Title: Cricetulus griseus I79_016320 (NADH dehydrogenase [ubiquinone] flavoprotein 2, mitochondrial)

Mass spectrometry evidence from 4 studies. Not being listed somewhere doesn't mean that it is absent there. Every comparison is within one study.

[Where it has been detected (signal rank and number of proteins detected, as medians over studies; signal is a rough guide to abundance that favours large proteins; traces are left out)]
CHO-K1GS cells — rank 990 of 4700 (1 study)
CHO-K1 cells — rank 1600 of 4400 (3 studies, 1400 to 1800)

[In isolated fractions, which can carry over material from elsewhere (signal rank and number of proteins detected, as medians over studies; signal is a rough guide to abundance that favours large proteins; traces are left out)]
CHO cells, subcellular fractions pooled — rank 790 of 4600 (1 study)